## Danio rerio bco1 Beta,beta-carotene 15,15'-dioxygenase [Q7ZTS0]

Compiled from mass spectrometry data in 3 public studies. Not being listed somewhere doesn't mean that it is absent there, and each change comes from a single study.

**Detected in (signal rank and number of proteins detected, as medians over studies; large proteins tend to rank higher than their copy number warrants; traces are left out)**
- larva — rank 2700 of 6000 (1 study)
- embryo — rank 2500 of 3800 (1 study)
- PAC2 cells — rank 4100 of 6400 (1 study)

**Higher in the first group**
- zebrafish PAC2 embryonic cell line cultured cells; day 28 (late stationary phase) vs day 4 (early exponential phase): 1.6-fold (n=3)
- zebrafish PAC2 embryonic cell line cultured cells; day 18 (early stationary phase) vs day 7 (mid-exponential phase): 1.8-fold (n=3)